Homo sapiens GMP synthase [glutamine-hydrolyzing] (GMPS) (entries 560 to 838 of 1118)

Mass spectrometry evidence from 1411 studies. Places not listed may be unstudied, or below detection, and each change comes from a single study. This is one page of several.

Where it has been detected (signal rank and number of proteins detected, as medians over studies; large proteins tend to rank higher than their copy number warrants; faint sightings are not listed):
• choroid plexus organoids — rank 1300 of 6300 (1 study)
• prefrontal cortex — rank 1200 of 5100 (2 studies, 840 to 1500)
• internal thoracic artery endothelial cells — rank 890 of 3000 (1 study)
• pancreatic islets — rank 1100 of 4700 (3 studies, 1000 to 1300)
• cortical plate — rank 830 of 2600 (1 study)
• oral squamous cell carcinoma — rank 1100 of 4600 (1 study)
• bronchial epithelial cells (Homo sapiens with Severe acute respiratory syndrome coronavirus 2) — rank 1200 of 5400 (1 study)
• OSU-CLL cells — rank 480 of 840 (1 study)
• MDA-MB-436 cells — rank 660 of 1600 (1 study)
• IMR-32 cells — rank 920 of 3200 (1 study)
• AMO-1 cells — rank 1000 of 3900 (2 studies, 730 to 1400)
• blood outgrowth endothelial cells — rank 1500 of 8300 (1 study)
• reticulocytes — rank 570 of 1200 (1 study)
• liver metastasis — rank 1400 of 7000 (1 study)
• HGEK-16 gingival keratinocytes (Homo sapiens with Aggregatibacter actinomycetemcomitans) — rank 960 of 3300 (1 study)
• RCC4 cells — rank 1300 of 6300 (1 study)
• pleura — rank 1200 of 5500 (1 study)
• breast tumor — rank 1000 of 3700 (8 studies, middle half 790 to 1200)
• foreskin fibroblasts — rank 930 of 3000 (3 studies, 580 to 1100)
• coronary artery endothelial cells — rank 1100 of 3900 (4 studies, 910 to 1500)
• HGEK-16 gingival keratinocytes (Homo sapiens with Aggregatibacter aphrophilus with Aggregatibacter actinomycetemcomitans) — rank 990 of 3300 (1 study)
• astrocytes (Homo sapiens with Human immunodeficiency virus 1 with Severe acute respiratory syndrome coronavirus 2) — rank 1300 of 5600 (1 study)
• HFF-1 cells (Homo sapiens with Monkeypox virus) — rank 950 of 3000 (1 study)
• umbilical vein endothelial cells — rank 1300 of 5400 (5 studies, 220 to 1400)
• HCT-15 cells — rank 1300 of 5900 (2 studies, 330 to 2300)
• HGEK-16 gingival keratinocytes — rank 960 of 3100 (1 study)
• skin-derived mast cells — rank 1100 of 4100 (1 study)
• SNU-387 cells — rank 1400 of 6300 (2 studies, 1300 to 1500)
• bronchial epithelial cells — rank 1100 of 3700 (3 studies, 840 to 1100)
• 451Lu cells — rank 1100 of 4000 (1 study)
• stem cell-derived cardiomyocyte aggregates — rank 1100 of 4000 (1 study)
• skin fibroblasts — rank 1100 of 3900 (8 studies, middle half 1000 to 1300)
• BT12 cells — rank 860 of 2400 (1 study)
• neuroepithelial stem cells — rank 1000 of 3200 (1 study)
• astrocytes (Homo sapiens with Severe acute respiratory syndrome coronavirus 2) — rank 1300 of 5600 (1 study)
• cerebellum — rank 1100 of 3700 (4 studies, 560 to 2000)
• limbal epithelial stem cells — rank 1100 of 4100 (1 study)
• CD4+CCR6+ T cells — rank 1300 of 5000 (1 study)
• iPSC-derived microglia — rank 1500 of 6500 (3 studies, 1000 to 1600)
• iPSC-derived cardiomyocytes — rank 1200 of 4600 (8 studies, middle half 680 to 1500)
• cerebellar cortex — rank 710 of 1500 (1 study)
• 3D intestinal model — rank 600 of 1100 (1 study)
• endothelial colony forming cells — rank 1700 of 8300 (1 study)
• tonsil — rank 1300 of 5000 (1 study)
• VL-17A cells — rank 1500 of 6100 (1 study)
• skull bone marrow — rank 1200 of 4300 (1 study)
• lung tumor — rank 1300 of 4700 (5 studies, 650 to 2600)
• chronic lymphocytic leukemia cells — rank 1200 of 3800 (3 studies, 660 to 1500)
• 3D bone model — rank 1100 of 3300 (1 study)
• myotubes — rank 1100 of 3500 (2 studies, 770 to 1400)
• iPSC-derived midbrain dopaminergic neurons — rank 1500 of 6800 (2 studies, 1200 to 1900)
• conventional CD4+ T cells — rank 1000 of 3000 (1 study)
• regulatory T cells — rank 1100 of 3100 (1 study)
• BJ fibroblasts — rank 960 of 2500 (1 study)
• CD3+ T cells — rank 1100 of 3100 (1 study)
• hepatic progenitor cells — rank 1100 of 3400 (1 study)
• Tig120 fibroblasts — rank 1100 of 3500 (1 study)
• lung — rank 1300 of 4700 (7 studies, 720 to 2400)
• bone marrow plasma cells — rank 1400 of 4900 (2 studies, 550 to 2200)
• epidermis of skin equivalent — rank 1200 of 3700 (1 study)
• prostate — rank 1400 of 4700 (2 studies, 970 to 1700)
• skull — rank 1400 of 5100 (1 study)
• kidney organoids — rank 1200 of 3800 (2 studies, 1000 to 1400)
• HEK293T cells (Homo sapiens with Human immunodeficiency virus 1) — rank 600 of 890 (1 study)
• menstrual blood-derived mesenchymal stem cells — rank 710 of 1300 (1 study)
• lung microvascular endothelial cells — rank 1400 of 4600 (1 study)
• cerebral cortex — rank 1500 of 5500 (5 studies, 1200 to 2000)
• bone marrow mesenchymal stromal cells — rank 1400 of 4800 (2 studies, 1100 to 1700)
• esophagus — rank 1400 of 4600 (4 studies, 680 to 2200)
• cardiac microtissue — rank 1200 of 3300 (1 study)
• embryo — rank 710 of 1200 (1 study)
• pancreatic β-like cell spheroids — rank 1000 of 2400 (1 study)
• endometrium — rank 1300 of 4000 (1 study)
• blastocyst — rank 1600 of 5800 (1 study)
• H1944 cells — rank 1100 of 2700 (1 study)
• CD8+ T cells — rank 1000 of 2400 (4 studies, 380 to 1300)
• stem cell-derived islets — rank 1400 of 4700 (1 study)
• cardiac organoids — rank 1500 of 5200 (2 studies, 1500 to 1600)
• HSMM-C3 cells — rank 1400 of 4100 (1 study)
• endometrial organoids — rank 690 of 1100 (1 study)
• placenta — rank 960 of 2100 (2 studies, 620 to 1300)
• cortical neurons — rank 980 of 2200 (1 study)
• kidney tubulointerstitium — rank 1700 of 6800 (1 study)
• teratoma — rank 1200 of 3400 (1 study)
• WI-38 cells — rank 1100 of 2500 (1 study)
• myoblasts — rank 1100 of 2700 (2 studies, 690 to 1500)
• pancreatic tumor — rank 1500 of 5100 (4 studies, 1300 to 1600)
• dermis — rank 1100 of 2500 (2 studies, 840 to 1300)
• CD8+ T cell clones — rank 1200 of 2800 (1 study)
• thyroid gland — rank 1400 of 4100 (2 studies, 1200 to 1600)
• dorsolateral prefrontal cortex — rank 1200 of 2800 (1 study)
• bone marrow — rank 1400 of 3800 (2 studies, 900 to 1800)
• iPSC-derived dopaminergic neurons — rank 2100 of 8800 (1 study)
• IMR-90 cells — rank 1900 of 7500 (1 study)
• intermediate monocytes — rank 1400 of 4100 (1 study)
• C3A cells — rank 1300 of 3400 (1 study)
• adipose-derived stem cells — rank 1200 of 3100 (1 study)
• skeletal muscle myotubes — rank 1300 of 3400 (2 studies, 980 to 1600)
• breast cell lines — rank 1100 of 2300 (1 study)
• adipocytes — rank 1400 of 3700 (2 studies, 1200 to 1500)
• skin — rank 1300 of 3400 (9 studies, middle half 980 to 1300)
• pancreas — rank 1500 of 4500 (5 studies, 1100 to 1700)
• intervertebral disc — rank 840 of 1400 (1 study)
• colon mucosa — rank 1400 of 3700 (4 studies, 1200 to 1600)
• NUGC-4 cells — rank 1100 of 2300 (1 study)
• astrocytes — rank 1400 of 4000 (3 studies, 580 to 1500)
• white matter — rank 1600 of 5200 (2 studies, 1300 to 2000)
• pancreatic ductal adenocarcinoma xenograft (Homo sapiens with Mus musculus) — rank 1200 of 2800 (1 study)
• organotypic epidermis — rank 1900 of 6700 (1 study)
• iPSC-derived astrocytes — rank 1900 of 6800 (4 studies, 1100 to 2900)
• RH36 cells — rank 1500 of 4300 (1 study)
• skin tumor — rank 1800 of 6500 (1 study)
• kidney cortex — rank 1400 of 3600 (2 studies, 620 to 2100)
• umbilical cord blood — rank 1100 of 2200 (1 study)
• intestine — rank 1200 of 2600 (1 study)
• paraganglioma — rank 1400 of 3500 (1 study)
• monocytes (Homo sapiens with Zika virus) — rank 1300 of 2800 (1 study)
• right ventricle myocardium — rank 1200 of 2600 (1 study)
• hepatic stellate cells — rank 1900 of 6400 (1 study)
• rectal cancer — rank 1500 of 4000 (1 study)
• brain — rank 1600 of 4700 (5 studies, 1100 to 2200)
• LGG275 astrocytoma cells — rank 1700 of 5300 (1 study)
• intervertebral disc (Homo sapiens with Mycobacterium tuberculosis) — rank 890 of 1400 (1 study)
• QH cells — rank 1400 of 3500 (1 study)
• colon goblet cells — rank 2000 of 6800 (1 study)
• diffuse intrinsic pontine glioma cells — rank 1200 of 2600 (1 study)
• pancreatic tumor epithelium — rank 1300 of 3200 (1 study)
• SGBS preadipocytes — rank 1200 of 2600 (1 study)
• Huh-7 Lunet cells — rank 1200 of 2700 (1 study)
• 3D intestinal model (Homo sapiens with Entamoeba histolytica) — rank 850 of 1200 (1 study)
• hippocampal graft (Homo sapiens with Mus musculus) — rank 2100 of 7600 (1 study)
• skin mast cells — rank 1300 of 2900 (1 study)
• colorectal tumor — rank 1600 of 4000 (5 studies, 910 to 2300)
• olfactory mucosa — rank 1400 of 3300 (1 study)
• colon — rank 1600 of 4400 (6 studies, 370 to 2200)
• induced hepatocytes — rank 1900 of 5900 (1 study)
• B cells — rank 1300 of 2900 (3 studies, 420 to 1400)
• tumor interstitial fluid — rank 1200 of 2200 (1 study)
• cartilage chondrocytes — rank 1400 of 3100 (1 study)
• mature monocyte-derived dendritic cells — rank 1500 of 3800 (1 study)
• microglia — rank 2200 of 7200 (1 study)
• glioblastoma primary cells — rank 1500 of 3200 (1 study)
• glioblastoma tumor — rank 1500 of 3100 (1 study)
• monocytes — rank 1400 of 2900 (4 studies, 1200 to 1500)
• CuFi-5 cells — rank 1600 of 3700 (1 study)
• skin organoid epidermis — rank 2200 of 7100 (1 study)
• alveolar type 2 epithelial cells — rank 1300 of 2600 (1 study)
• adipose tissue mast cells — rank 1400 of 3000 (1 study)
• monocyte-derived dendritic cells — rank 1200 of 2100 (1 study)
• intestinal organoid monolayers (Homo sapiens with microbial community) — rank 2100 of 6300 (1 study)
• cardiac fibroblasts — rank 1500 of 3200 (2 studies, 1200 to 1800)
• differentiated neurons — rank 1500 of 3200 (1 study)
• heart left ventricle — rank 2200 of 6800 (2 studies, 1900 to 2500)
• myoblasts (Homo sapiens with Zika virus) — rank 1500 of 3300 (1 study)
• cultured adipocytes — rank 2100 of 6000 (1 study)
• articular chondrocytes — rank 2300 of 7200 (1 study)
• breast — rank 2200 of 6600 (2 studies, 610 to 3800)
• Huh7 cells (Homo sapiens with Zika virus) — rank 1200 of 1800 (1 study)
• exocrine pancreas parenchyma — rank 2100 of 5900 (1 study)
• RMG-1 cells — rank 1400 of 2500 (1 study)
• cytotrophoblast progenitor cells — rank 1500 of 2900 (1 study)
• hepatocyte-like cells — rank 1600 of 3300 (1 study)
• skeletal muscle fibers — rank 1400 of 2400 (1 study)
• blood platelets — rank 1700 of 3700 (2 studies, 1600 to 1800)
• olfactory neuroepithelial cells — rank 1500 of 2900 (1 study)
• kidney — rank 1900 of 4500 (3 studies, 1600 to 2200)
• meningioma — rank 1300 of 2100 (1 study)
• macrophages — rank 1700 of 3600 (2 studies, 930 to 2500)
• iPSC-derived macrophages — rank 2100 of 5300 (3 studies, 1900 to 3400)
• substantia nigra — rank 2000 of 5000 (2 studies, 1400 to 2700)
• mammary xenograft tumor (Homo sapiens with Mus musculus) — rank 2600 of 8100 (1 study)
• primary hepatocytes — rank 2100 of 5400 (2 studies, 1900 to 2300)
• OV231 cells — rank 2500 of 7200 (1 study)
• blood neutrophils — rank 1900 of 4000 (6 studies, 1600 to 2400)
• Huh7 cells (Homo sapiens with Dengue virus) — rank 1300 of 1800 (1 study)
• occipital cortex — rank 1800 of 3800 (1 study)
• jejunal mucosa — rank 2400 of 6400 (1 study)
• monocyte-derived mature dendritic cells — rank 1900 of 3900 (1 study)
• kidney tubules — rank 2100 of 5000 (1 study)
• liver — rank 2100 of 4800 (17 studies, middle half 1700 to 2500)
• ascending colon — rank 1400 of 2300 (1 study)
• frontal cortex — rank 1900 of 3900 (4 studies, 1000 to 2700)
• HBLAK cells — rank 1500 of 2400 (1 study)
• right atrium — rank 2300 of 5200 (2 studies, 2100 to 2400)
• iPSC-derived cardioids — rank 2100 of 4600 (1 study)
• gingival crevicular fluid (Homo sapiens with microbial community) — rank 1600 of 2500 (1 study)
• HepaRG cells — rank 1500 of 2300 (2 studies, 1500 to 1600)
• premotor cortex — rank 1900 of 3700 (1 study)
• left ventricle — rank 2500 of 6200 (3 studies, 1700 to 2900)
• heart — rank 1900 of 3600 (2 studies, 1400 to 2500)
• hippocampus — rank 2100 of 4200 (3 studies, 1600 to 2600)
• neutrophils — rank 1900 of 3200 (3 studies, 1500 to 2300)
• entorhinal cortex — rank 2300 of 4800 (1 study)
• brown adipocytes — rank 1800 of 3100 (1 study)
• anus — rank 1700 of 2600 (1 study)
• placental villi (Homo sapiens with Zika virus) — rank 1900 of 3200 (1 study)
• stratum corneum — rank 2000 of 3500 (1 study)
• platelets — rank 2000 of 3500 (4 studies, 640 to 2200)
• nasal mucosa — rank 2100 of 4000 (1 study)
• adrenal medulla — rank 1600 of 2400 (1 study)
• perirhinal cortex — rank 2400 of 4900 (1 study)
• temporal cortex — rank 2300 of 4800 (2 studies, 2100 to 2600)
• pancreatic stroma — rank 2500 of 5300 (1 study)
• high-grade glioma — rank 2000 of 3500 (2 studies, 1100 to 2900)
• CA1 region of hippocampus — rank 2500 of 5300 (1 study)
• aortic valve — rank 2100 of 3800 (1 study)
• ileum — rank 2000 of 3500 (1 study)
• PEO1 cells — rank 2800 of 6300 (1 study)
• mature monocyte-derived dendritic cells (Homo sapiens with human herpesvirus 1) — rank 2200 of 3800 (1 study)
• left atrium — rank 2600 of 5300 (1 study)
• carotid atherosclerotic plaque — rank 2400 of 4400 (1 study)
• olfactory bulb — rank 2000 of 3000 (2 studies, 1600 to 2300)
• sensorimotor cortex — rank 2000 of 3200 (1 study)
• proximal tubular epithelial cells — rank 2900 of 6400 (1 study)
• medulla oblongata — rank 2000 of 2900 (1 study)
• sperm — rank 2600 of 5000 (4 studies, 1400 to 2900)
• circulating osteoprogenitor cells — rank 2000 of 2900 (1 study)
• prostate tumor orthograft (Homo sapiens with Mus musculus) — rank 2000 of 3000 (1 study)
• mitral valve — rank 2000 of 3000 (1 study)
• HFF cells infected with parasites (Toxoplasma gondii with Homo sapiens) — rank 2400 of 4000 (1 study)
• urinary bladder — rank 2600 of 4600 (1 study)
• jejunal enterocytes — rank 3000 of 6200 (1 study)
• mature monocyte-derived dendritic cells (Homo sapiens with human herpesvirus 2) — rank 2400 of 3800 (1 study)
• nasal epithelium ALI culture (Homo sapiens with Severe acute respiratory syndrome coronavirus 2) — rank 2500 of 4300 (1 study)
• hepatocytes — rank 2500 of 4300 (4 studies, 2300 to 2800)
• middle temporal gyrus — rank 2200 of 3200 (1 study)
• monocyte-derived mature dendritic cells (Homo sapiens with Human alphaherpesvirus 1) — rank 2400 of 3900 (1 study)
• nasal epithelium ALI culture — rank 2500 of 4300 (1 study)
• myocardium — rank 3100 of 6000 (1 study)
• N/TERT-1 keratinocytes — rank 3400 of 6900 (1 study)
• temporal lobe — rank 2600 of 3800 (1 study)
• skeletal muscle — rank 2700 of 4200 (3 studies, 2200 to 3100)
• monocyte-derived mature dendritic cells (Homo sapiens with Human alphaherpesvirus 2) — rank 2600 of 3900 (1 study)
• valve interstitial cells — rank 3700 of 7600 (1 study)
• thoracic aorta — rank 3500 of 6800 (1 study)
• anterior lens capsule — rank 3100 of 5500 (1 study)
• subcutaneous adipose tissue — rank 3100 of 4800 (2 studies, 2400 to 3800)
• interventricular septum — rank 3400 of 5400 (1 study)
• germinal vesicle oocytes — rank 3600 of 6000 (1 study)
• craniopharyngioma — rank 3400 of 5300 (1 study)
• 2-cell embryo — rank 3900 of 6100 (1 study)

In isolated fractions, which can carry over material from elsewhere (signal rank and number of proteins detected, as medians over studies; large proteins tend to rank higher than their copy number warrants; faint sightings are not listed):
• K562 cells, NP-40-soluble fraction — rank 110 of 5400 (1 study)
• pancreatic cancer cell lines, culture medium — rank 140 of 4100 (1 study)
• fibroblasts, cytosol (Homo sapiens with Murine respirovirus) — rank 170 of 5900 (1 study)
• fibroblasts, cytosol — rank 190 of 6100 (1 study)
• MIA PaCa-2 cells, soluble fraction — rank 110 of 2000 (1 study)
• MHCCLM3 cells, extracellular vesicles — rank 140 of 1500 (1 study)
• DiFi cells, extracellular nanoparticles — rank 140 of 1300 (1 study)
• T128 cells, cell surface — rank 210 of 2800 (1 study)
• MHCC97L cells, extracellular vesicles — rank 160 of 1500 (1 study)
• SUIT-2 cells, culture medium — rank 180 of 1900 (1 study)
• primary NK cells, extracellular vesicles — rank 180 of 1700 (1 study)
• HEK293 cells, soluble fraction — rank 290 of 4300 (1 study)
• colorectal cancer cell lines, culture medium — rank 300 of 4100 (1 study)
• MDS-L cells, nucleus — rank 230 of 2400 (1 study)
• MEG-01 cells, secretome — rank 230 of 2300 (1 study)
• MDA-MB-231 cells, sheddome supernatant — rank 220 of 2100 (1 study)
• HEK293 cells, cytosol — rank 290 of 3500 (1 study)
• Expi293F cells, extracellular vesicles — rank 260 of 2900 (1 study)
• lung cancer cell lines, culture medium — rank 320 of 4100 (1 study)
• HEK293T cells, microsomes — rank 400 of 6400 (1 study)
• naive pluripotent stem cells, chromatin — rank 380 of 5600 (1 study)
• cancer-associated fibroblasts, culture medium — rank 340 of 4100 (1 study)
• HCT116 cells, cytoplasm — rank 300 of 3000 (2 studies, 200 to 400)
• SU-DHL-5 cells, chromatin — rank 320 of 3400 (1 study)
• MIA PaCa-2 cells, culture medium — rank 280 of 2600 (2 studies, 250 to 320)
• HEK293F cells, cytoplasm — rank 440 of 5700 (1 study)
• MIHA cells, extracellular vesicles — rank 260 of 1800 (1 study)
• Huh7 cells, cytoplasm — rank 460 of 5700 (1 study)
• LS1034 cells, culture medium — rank 480 of 5700 (1 study)
• MDA-MB-468 cells, culture medium — rank 330 of 2400 (1 study)
• HEK293T cells, FUS droplets — rank 330 of 2400 (1 study)
• glioma cells, extracellular vesicles — rank 210 of 980 (1 study)
• U2OS cells, nucleus — rank 380 of 3100 (1 study)
• HEK293F cells, nucleus — rank 500 of 5100 (1 study)
• K562 cells, lysosomal insoluble fraction — rank 420 of 3600 (1 study)
• fibroblasts, culture medium — rank 300 of 1700 (1 study)
• BLaER1 cells, chromatin — rank 520 of 4800 (1 study)
• SW480 cells, extracellular vesicles — rank 340 of 2000 (1 study)